Escherichia coli HTH-type transcriptional regulator GgaR (ggaR)

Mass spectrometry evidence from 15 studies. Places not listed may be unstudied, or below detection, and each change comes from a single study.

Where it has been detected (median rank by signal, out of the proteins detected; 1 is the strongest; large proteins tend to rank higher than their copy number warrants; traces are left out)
• biofilm	rank 1300 of 2400 (1 study)
• cultured cells	rank 1500 of 2400 (8 studies, middle half 1500 to 1700)
• cultured cells (Escherichia coli with Escherichia virus T7)	rank 1700 of 2700 (1 study)

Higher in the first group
• periplasmic hGH production (PhoA signal peptide) vs empty vector [Escherichia coli W3110 Δrha cells carrying a rhamnose-inducible expression vector, grown in LB]: 2.2-fold (n=3)
• lon E240K suppressor vs rnpA49 parent, both at 30 C [Escherichia coli K-12 MG1655 cultures]: 1.4-fold (n=2)
• lon E240K suppressor vs rnpA49 parent, both at 40 C [Escherichia coli K-12 MG1655 cultures]: 1.5-fold (n=2)
• 5x rnpA49 amplification vs rnpA49 parent, both at 40 C [Escherichia coli K-12 MG1655 cultures]: 1.5-fold (n=2)

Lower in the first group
• editing-deficient IleRS vs wild-type IleRS, both with clpB deletion and norvaline added [Escherichia coli K-12 cells]: 1.9-fold (n=4)
• valine added vs no addition, editing-deficient IleRS with clpB deletion [Escherichia coli K-12 cells]: 1.6-fold (n=4)
• norvaline added vs no addition, editing-deficient IleRS with clpB deletion [Escherichia coli K-12 cells]: 2.1-fold (n=4)
• valine added vs no addition, editing-deficient IleRS [Escherichia coli K-12 cells]: 1.7-fold (n=4)
• norvaline added vs no addition, editing-deficient IleRS [Escherichia coli K-12 cells]: 1.9-fold (n=4)
• human serum vs RPMI medium, 2 h [Escherichia coli clinical strain MS14387 cells]: 1.6-fold (n=6)
• corramycin (0.125x MIC) vs DMSO [Escherichia coli ATCC 25922 cells grown in LB to early stationary phase]: 1.7-fold (n=4)